# Sus scrofa Oncoprotein induced transcript 3 (OIT3) [F1SU75]

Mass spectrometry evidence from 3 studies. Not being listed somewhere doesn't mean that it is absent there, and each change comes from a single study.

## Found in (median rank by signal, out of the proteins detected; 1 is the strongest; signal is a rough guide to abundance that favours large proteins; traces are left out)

- blood plasma  rank 580 of 1000 (1 study)
- liver  rank 1700 of 5600 (1 study)
- granulosa cells  rank 1500 of 3100 (1 study)